== CYGB cytoglobin in Equus caballus [ENSECAP00000016770] ==

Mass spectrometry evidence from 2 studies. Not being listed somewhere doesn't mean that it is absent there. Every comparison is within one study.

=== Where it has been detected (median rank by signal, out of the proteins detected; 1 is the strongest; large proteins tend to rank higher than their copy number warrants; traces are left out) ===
common digital extensor tendon	no. 560 of 3800 (1 study)
superficial digital flexor tendon	no. 620 of 4600 (1 study)
deep digital flexor tendon	no. 680 of 3900 (1 study)
right atrium	no. 1500 of 4800 (1 study)
right ventricle	no. 2000 of 4600 (1 study)
left atrium	no. 2100 of 4500 (1 study)
left ventricle	no. 2100 of 4500 (1 study)